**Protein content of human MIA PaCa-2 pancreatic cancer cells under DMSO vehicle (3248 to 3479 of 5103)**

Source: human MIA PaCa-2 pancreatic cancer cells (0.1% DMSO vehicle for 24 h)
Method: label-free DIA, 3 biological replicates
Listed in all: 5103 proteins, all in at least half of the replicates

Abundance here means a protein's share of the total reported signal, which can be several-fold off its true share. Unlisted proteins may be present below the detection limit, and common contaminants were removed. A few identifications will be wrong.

| gene | protein id | protein | abundance (ppm) |
| --- | --- | --- | --- |
| CETN2 | P41208 | Centrin-2 | 25 |
| USP8 | P40818 | Ubiquitin carboxyl-terminal hydrolase 8 | 25 |
| POLR2L | P62875 | DNA-directed RNA polymerases I, II, and III subunit RPABC5 | 25 |
| CERT1 | Q9Y5P4 | Ceramide transfer protein | 25 |
| PPP4R2 | Q9NY27 | Serine/threonine-protein phosphatase 4 regulatory subunit 2 | 25 |
| TGOLN2 | O43493 | Trans-Golgi network integral membrane protein 2 | 25 |
| RNASEH2A | O75792 | Ribonuclease H2 subunit A | 25 |
| OSBPL9 | Q96SU4 | Oxysterol-binding protein-related protein 9 | 25 |
| RAP1A | P62834 | Ras-related protein Rap-1A | 25 |
| SETD1A | O15047 | Histone-lysine N-methyltransferase SETD1A | 25 |
| SEPTIN8 | Q92599 | Septin-8 | 25 |
| PAXIP1 | Q6ZW49 | PAX-interacting protein 1 | 25 |
| LRRC8D | Q7L1W4 | Volume-regulated anion channel subunit LRRC8D | 25 |
| NDUFB5 | O43674 | NADH dehydrogenase [ubiquinone] 1 beta subcomplex subunit 5, mitochondrial | 25 |
| TP63 | Q9H3D4 | Tumor protein 63 | 25 |
| EREG | O14944 | Proepiregulin | 25 |
| UBA5 | Q9GZZ9 | Ubiquitin-like modifier-activating enzyme 5 | 25 |
| GTPBP3 | Q969Y2 | 5-taurinomethyluridine-[tRNA] synthase subunit GTPB3, mitochondrial | 25 |
| PANK2 | Q9BZ23 | Pantothenate kinase 2, mitochondrial | 25 |
| URI1 | O94763 | Unconventional prefoldin RPB5 interactor 1 | 25 |
| TRUB1 | Q8WWH5 | Pseudouridylate synthase TRUB1 | 25 |
| TCF20 | Q9UGU0 | Transcription factor 20 | 25 |
| MIEN1 | Q9BRT3 | Migration and invasion enhancer 1 | 25 |
| COA7 | Q96BR5 | Cytochrome c oxidase assembly factor 7 | 25 |
| UBQLN4 | Q9NRR5 | Ubiquilin-4 | 25 |
| RNF2 | Q99496 | E3 ubiquitin-protein ligase RING2 | 25 |
| SPRYD4 | Q8WW59 | SPRY domain-containing protein 4 | 25 |
| PCM1 | Q15154 | Pericentriolar material 1 protein | 25 |
| SEMA3A | Q14563 | Semaphorin-3A | 25 |
| ATP1B1 | P05026 | Sodium/potassium-transporting ATPase subunit beta-1 | 25 |
| YIPF4 | Q9BSR8 | Protein YIPF4 | 25 |
| ATP6V1H | Q9UI12 | V-type proton ATPase subunit H | 25 |
| TXNDC15 | Q96J42 | Thioredoxin domain-containing protein 15 | 25 |
| LRRC8E | Q6NSJ5 | Volume-regulated anion channel subunit LRRC8E | 25 |
| ZNF148 | Q9UQR1 | Zinc finger protein 148 | 25 |
| SMYD5 | Q6GMV2 | Protein-lysine N-trimethyltransferase SMYD5 | 25 |
| UBE3A | Q05086 | Ubiquitin-protein ligase E3A | 25 |
| HIGD2A | Q9BW72 | HIG1 domain family member 2A, mitochondrial | 25 |
| ASDURF | L0R819 | ASNSD1 upstream open reading frame protein | 25 |
| GUF1 | Q8N442 | Translation factor GUF1, mitochondrial | 25 |
| CDC23 | Q9UJX2 | Cell division cycle protein 23 homolog | 25 |
| ZC3H8 | Q8N5P1 | Zinc finger CCCH domain-containing protein 8 | 24 |
| ANTXR2 | P58335 | Anthrax toxin receptor 2 | 24 |
| GK | P32189 | Glycerol kinase | 24 |
| RPS6KA3 | P51812 | Ribosomal protein S6 kinase alpha-3 | 24 |
| KEAP1 | Q14145 | Kelch-like ECH-associated protein 1 | 24 |
| INTS7 | Q9NVH2 | Integrator complex subunit 7 | 24 |
| PEF1 | Q9UBV8 | Peflin | 24 |
| DAB2IP | Q5VWQ8 | Disabled homolog 2-interacting protein | 24 |
| PKN1 | Q16512 | Serine/threonine-protein kinase N1 | 24 |
| CSK | P41240 | Tyrosine-protein kinase CSK | 24 |
| RGS3 | P49796 | Regulator of G-protein signaling 3 | 24 |
| NELFE | P18615 | Negative elongation factor E | 24 |
| TRMT1L | Q7Z2T5 | tRNA (guanine(27)-N(2))-dimethyltransferase | 24 |
| LTN1 | O94822 | E3 ubiquitin-protein ligase listerin | 24 |
| POLG2 | Q9UHN1 | DNA polymerase subunit gamma-2 | 24 |
| MRPS25 | P82663 | Small ribosomal subunit protein mS25 | 24 |
| MINPP1 | Q9UNW1 | Multiple inositol polyphosphate phosphatase 1 | 24 |
| FBXL18 | Q96ME1 | F-box/LRR-repeat protein 18 | 24 |
| FAM177A1 | Q8N128 | Protein FAM177A1 | 24 |
| FBXW11 | Q9UKB1 | F-box/WD repeat-containing protein 11 | 24 |
| CCDC137 | Q6PK04 | Coiled-coil domain-containing protein 137 | 24 |
| YEATS2 | Q9ULM3 | YEATS domain-containing protein 2 | 24 |
| CMIP | Q8IY22 | C-Maf-inducing protein | 24 |
| AIDA | Q96BJ3 | Axin interactor, dorsalization-associated protein | 24 |
| NEMF | O60524 | Ribosome quality control complex subunit NEMF | 24 |
| PON2 | Q15165 | Serum paraoxonase/arylesterase 2 | 24 |
| FAHD2A | Q96GK7 | Oxaloacetate tautomerase FAHD2A, mitochondrial | 24 |
| FAH | P16930 | Fumarylacetoacetase | 24 |
| H3-3A | P84243 | Histone H3.3 | 24 |
| NDUFB6 | O95139 | NADH dehydrogenase [ubiquinone] 1 beta subcomplex subunit 6 | 24 |
| SPNS1 | Q9H2V7 | Protein spinster homolog 1 | 24 |
| POLR2D | O15514 | DNA-directed RNA polymerase II subunit RPB4 | 24 |
| DHX33 | Q9H6R0 | ATP-dependent RNA helicase DHX33 | 24 |
| FMNL2 | Q96PY5 | Formin-like protein 2 | 24 |
| EXOC5 | O00471 | Exocyst complex component 5 | 24 |
| MRPS14 | O60783 | Small ribosomal subunit protein uS14m | 24 |
| CCDC59 | Q9P031 | Thyroid transcription factor 1-associated protein 26 | 24 |
| AFG2B | Q9BVQ7 | ATPase family gene 2 protein homolog B | 24 |
| TEAD4 | Q15561 | Transcriptional enhancer factor TEF-3 | 24 |
| NDUFA13 | Q9P0J0 | NADH dehydrogenase [ubiquinone] 1 alpha subcomplex subunit 13 | 24 |
| SHCBP1 | Q8NEM2 | SHC SH2 domain-binding protein 1 | 24 |
| RTTN | Q86VV8 | Rotatin | 24 |
| KNOP1 | Q1ED39 | Lysine-rich nucleolar protein 1 | 24 |
| MED4 | Q9NPJ6 | Mediator of RNA polymerase II transcription subunit 4 | 24 |
| COPS7A | Q9UBW8 | COP9 signalosome complex subunit 7a | 24 |
| COL5A2 | P05997 | Collagen alpha-2(V) chain | 24 |
| ZBTB7A | O95365 | Zinc finger and BTB domain-containing protein 7A | 24 |
| CLK4 | Q9HAZ1 | Dual specificity protein kinase CLK4 | 24 |
| HIP1 | O00291 | Huntingtin-interacting protein 1 | 24 |
| GM2A | P17900 | Ganglioside GM2 activator | 23 |
| ITCH | Q96J02 | E3 ubiquitin-protein ligase Itchy homolog | 23 |
| PDE6D | O43924 | Retinal rod rhodopsin-sensitive cGMP 3',5'-cyclic phosphodiesterase subunit delta | 23 |
| PPP1R8 | Q12972 | Nuclear inhibitor of protein phosphatase 1 | 23 |
| FAM3C | Q92520 | Protein FAM3C | 23 |
| UXT | Q9UBK9 | Protein UXT | 23 |
| OSBPL11 | Q9BXB4 | Oxysterol-binding protein-related protein 11 | 23 |
| MEAF6 | Q9HAF1 | Chromatin modification-related protein MEAF6 | 23 |
| KIAA2013 | Q8IYS2 | Uncharacterized protein KIAA2013 | 23 |
| VPS36 | Q86VN1 | Vacuolar protein-sorting-associated protein 36 | 23 |
| PCYT2 | Q99447 | Ethanolamine-phosphate cytidylyltransferase | 23 |
| ISCA1 | Q9BUE6 | Iron-sulfur cluster assembly 1 homolog, mitochondrial | 23 |
| PIGK | Q92643 | GPI-anchor transamidase | 23 |
| CDS2 | O95674 | Phosphatidate cytidylyltransferase 2 | 23 |
| PMM2 | O15305 | Phosphomannomutase 2 | 23 |
| POLE4 | Q9NR33 | DNA polymerase epsilon subunit 4 | 23 |
| BRD3 | Q15059 | Bromodomain-containing protein 3 | 23 |
| NUDT1 | P36639 | Oxidized purine nucleoside triphosphate hydrolase | 23 |
| PARVA | Q9NVD7 | Alpha-parvin | 23 |
| AGFG1 | P52594 | Arf-GAP domain and FG repeat-containing protein 1 | 23 |
| ISYNA1 | Q9NPH2 | Inositol-3-phosphate synthase 1 | 23 |
| POLE | Q07864 | DNA polymerase epsilon catalytic subunit A | 23 |
| PPM1F | P49593 | Protein phosphatase 1F | 23 |
| SLC19A1 | P41440 | Reduced folate transporter | 23 |
| LLGL1 | Q15334 | Lethal(2) giant larvae protein homolog 1 | 23 |
| MCRIP1 | C9JLW8 | Mapk-regulated corepressor-interacting protein 1 | 23 |
| BOD1L1 | Q8NFC6 | Biorientation of chromosomes in cell division protein 1-like 1 | 23 |
| PCCB | P05166 | Propionyl-CoA carboxylase beta chain, mitochondrial | 23 |
| RAB5A | P20339 | Ras-related protein Rab-5A | 23 |
| UBR2 | Q8IWV8 | E3 ubiquitin-protein ligase UBR2 | 23 |
| TOP2B | Q02880 | DNA topoisomerase 2-beta | 23 |
| PLXNA1 | Q9UIW2 | Plexin-A1 | 23 |
| SPG21 | Q9NZD8 | Maspardin | 23 |
| PPP6R3 | Q5H9R7 | Serine/threonine-protein phosphatase 6 regulatory subunit 3 | 23 |
| PAK4 | O96013 | Serine/threonine-protein kinase PAK 4 | 23 |
| C8orf82 | Q6P1X6 | UPF0598 protein C8orf82 | 23 |
| VPS25 | Q9BRG1 | Vacuolar protein-sorting-associated protein 25 | 23 |
| IPO8 | O15397 | Importin-8 | 23 |
| ENG | P17813 | Endoglin | 23 |
| NDRG3 | Q9UGV2 | Protein NDRG3 | 23 |
| DCAF7 | P61962 | DDB1- and CUL4-associated factor 7 | 23 |
| ARID4B | Q4LE39 | AT-rich interactive domain-containing protein 4B | 23 |
| RSBN1 | Q5VWQ0 | Lysine-specific demethylase 9 | 23 |
| TRMT2A | Q8IZ69 | tRNA (uracil-5-)-methyltransferase homolog A | 23 |
| OXSR1 | O95747 | Serine/threonine-protein kinase OSR1 | 23 |
| STAMBP | O95630 | STAM-binding protein | 23 |
| PPOX | P50336 | Protoporphyrinogen oxidase | 23 |
| WAPL | Q7Z5K2 | Wings apart-like protein homolog | 23 |
| GCLC | P48506 | Glutamate--cysteine ligase catalytic subunit | 23 |
| NBN | O60934 | Nibrin | 23 |
| COQ3 | Q9NZJ6 | Ubiquinone biosynthesis O-methyltransferase, mitochondrial | 23 |
| LEO1 | Q8WVC0 | RNA polymerase-associated protein LEO1 | 23 |
| SBNO1 | A3KN83 | Protein strawberry notch homolog 1 | 23 |
| CDC42BPB | Q9Y5S2 | Serine/threonine-protein kinase MRCK beta | 23 |
| CLP1 | Q92989 | Polyribonucleotide 5'-hydroxyl-kinase Clp1 | 23 |
| KCTD5 | Q9NXV2 | BTB/POZ domain-containing protein KCTD5 | 23 |
| CD47 | Q08722 | Leukocyte surface antigen CD47 | 23 |
| RRAGA | Q7L523 | Ras-related GTP-binding protein A | 23 |
| TSPAN4 | O14817 | Tetraspanin-4 | 23 |
| SP1 | P08047 | Transcription factor Sp1 | 23 |
| CDK5 | Q00535 | Cyclin-dependent kinase 5 | 23 |
| FOXRED1 | Q96CU9 | FAD-dependent oxidoreductase domain-containing protein 1 | 22 |
| SLC30A7 | Q8NEW0 | Zinc transporter 7 | 22 |
| CHMP6 | Q96FZ7 | Charged multivesicular body protein 6 | 22 |
| IRAK1 | P51617 | Interleukin-1 receptor-associated kinase 1 | 22 |
| EXOC4 | Q96A65 | Exocyst complex component 4 | 22 |
| F2R | P25116 | Proteinase-activated receptor 1 | 22 |
| DYNLT1 | P63172 | Dynein light chain Tctex-type 1 | 22 |
| NR2C2AP | Q86WQ0 | Nuclear receptor 2C2-associated protein | 22 |
| ECSIT | Q9BQ95 | Evolutionarily conserved signaling intermediate in Toll pathway, mitochondrial | 22 |
| MCM3AP | O60318 | Germinal-center associated nuclear protein | 22 |
| HS2ST1 | Q7LGA3 | Heparan sulfate 2-O-sulfotransferase 1 | 22 |
| TMEM201 | Q5SNT2 | Transmembrane protein 201 | 22 |
| DNAJC10 | Q8IXB1 | DnaJ homolog subfamily C member 10 | 22 |
| LPCAT3 | Q6P1A2 | Lysophospholipid acyltransferase 5 | 22 |
| ARL6IP4 | Q66PJ3 | ADP-ribosylation factor-like protein 6-interacting protein 4 | 22 |
| SLC25A36 | Q96CQ1 | Solute carrier family 25 member 36 | 22 |
| RFX1 | P22670 | MHC class II regulatory factor RFX1 | 22 |
| RHOB | P62745 | Rho-related GTP-binding protein RhoB | 22 |
| NT5DC2 | Q9H857 | 5'-nucleotidase domain-containing protein 2 | 22 |
| GTPBP1 | O00178 | GTP-binding protein 1 | 22 |
| TMEM192 | Q8IY95 | Transmembrane protein 192 | 22 |
| FOXK2 | Q01167 | Forkhead box protein K2 | 22 |
| DOHH | Q9BU89 | Deoxyhypusine hydroxylase | 22 |
| CDCA2 | Q69YH5 | Cell division cycle-associated protein 2 | 22 |
| PRCP | P42785 | Lysosomal Pro-X carboxypeptidase | 22 |
| NAA20 | P61599 | N-alpha-acetyltransferase 20 | 22 |
| CLCN7 | P51798 | H(+)/Cl(-) exchange transporter 7 | 22 |
| UBAP2 | Q5T6F2 | Ubiquitin-associated protein 2 | 22 |
| PHPT1 | Q9NRX4 | 14 kDa phosphohistidine phosphatase | 22 |
| RIPK1 | Q13546 | Receptor-interacting serine/threonine-protein kinase 1 | 22 |
| NELFA | Q9H3P2 | Negative elongation factor A | 22 |
| SKA3 | Q8IX90 | Spindle and kinetochore-associated protein 3 | 22 |
| AFF4 | Q9UHB7 | AF4/FMR2 family member 4 | 22 |
| MARK3 | P27448 | MAP/microtubule affinity-regulating kinase 3 | 22 |
| WRAP53 | Q9BUR4 | Telomerase Cajal body protein 1 | 22 |
| RNGTT | O60942 | mRNA-capping enzyme | 22 |
| EIF2D | P41214 | Eukaryotic translation initiation factor 2D | 22 |
| SEC24B | O95487 | Protein transport protein Sec24B | 22 |
| PBRM1 | Q86U86 | Protein polybromo-1 | 22 |
| STXBP1 | P61764 | Syntaxin-binding protein 1 | 22 |
| PEX11B | O96011 | Peroxisomal membrane protein 11B | 22 |
| NUB1 | Q9Y5A7 | NEDD8 ultimate buster 1 | 22 |
| MED14 | O60244 | Mediator of RNA polymerase II transcription subunit 14 | 22 |
| EARS2 | Q5JPH6 | Nondiscriminating glutamyl-tRNA synthetase EARS2, mitochondrial | 22 |
| SMARCE1 | Q969G3 | SWI/SNF-related matrix-associated actin-dependent regulator of chromatin subfamily E member 1 | 22 |
| BCKDK | O14874 | Branched-chain alpha-ketoacid dehydrogenase kinase | 22 |
| CDK6 | Q00534 | Cyclin-dependent kinase 6 | 22 |
| TMEM9 | Q9P0T7 | Proton-transporting V-type ATPase complex assembly regulator TMEM9 | 22 |
| CRIM1 | Q9NZV1 | Cysteine-rich motor neuron 1 protein | 22 |
| ETFDH | Q16134 | Electron transfer flavoprotein-ubiquinone oxidoreductase, mitochondrial | 22 |
| JUP | P14923 | Junction plakoglobin | 22 |
| VTI1B | Q9UEU0 | Vesicle transport through interaction with t-SNAREs homolog 1B | 22 |
| TAOK1 | Q7L7X3 | Serine/threonine-protein kinase TAO1 | 22 |
| LYPLAL1 | Q5VWZ2 | Lysophospholipase-like protein 1 | 22 |
| ARFGAP2 | Q8N6H7 | ADP-ribosylation factor GTPase-activating protein 2 | 22 |
| WASF2 | Q9Y6W5 | Actin-binding protein WASF2 | 22 |
| DNAAF10 | Q96MX6 | Dynein axonemal assembly factor 10 | 22 |
| C1orf174 | Q8IYL3 | UPF0688 protein C1orf174 | 22 |
| STX18 | Q9P2W9 | Syntaxin-18 | 22 |
| IQGAP3 | Q86VI3 | Ras GTPase-activating-like protein IQGAP3 | 22 |
| DUS3L | Q96G46 | tRNA-dihydrouridine(47) synthase [NAD(P)(+)]-like | 22 |
| KRAS | P01116 | GTPase KRas | 21 |
| ORC3 | Q9UBD5 | Origin recognition complex subunit 3 | 21 |
| SYNM | O15061 | Synemin | 21 |
| LAMTOR2 | Q9Y2Q5 | Ragulator complex protein LAMTOR2 | 21 |
| EDC3 | Q96F86 | Enhancer of mRNA-decapping protein 3 | 21 |
| CORO7 | P57737 | Coronin-7 | 21 |
| NAGK | Q9UJ70 | N-acetyl-D-glucosamine kinase | 21 |
| GINS4 | Q9BRT9 | DNA replication complex GINS protein SLD5 | 21 |
| MAP4K4 | O95819 | Mitogen-activated protein kinase kinase kinase kinase 4 | 21 |
| SAMD1 | Q6SPF0 | Sterile alpha motif domain-containing protein 1 | 21 |
| PRKAG1 | P54619 | 5'-AMP-activated protein kinase subunit gamma-1 | 21 |
| MED20 | Q9H944 | Mediator of RNA polymerase II transcription subunit 20 | 21 |
| GOLM1 | Q8NBJ4 | Golgi membrane protein 1 | 21 |
| NSUN4 | Q96CB9 | 5-cytosine rRNA methyltransferase NSUN4 | 21 |
| SMARCD2 | Q92925 | SWI/SNF-related matrix-associated actin-dependent regulator of chromatin subfamily D member 2 | 21 |
| FERMT2 | Q96AC1 | Fermitin family homolog 2 | 21 |
| RNF126 | Q9BV68 | E3 ubiquitin-protein ligase RNF126 | 21 |
| NDUFAF1 | Q9Y375 | Complex I intermediate-associated protein 30, mitochondrial | 21 |
| CCNT1 | O60563 | Cyclin-T1 | 21 |
| MGAT1 | P26572 | Alpha-1,3-mannosyl-glycoprotein 2-beta-N-acetylglucosaminyltransferase | 21 |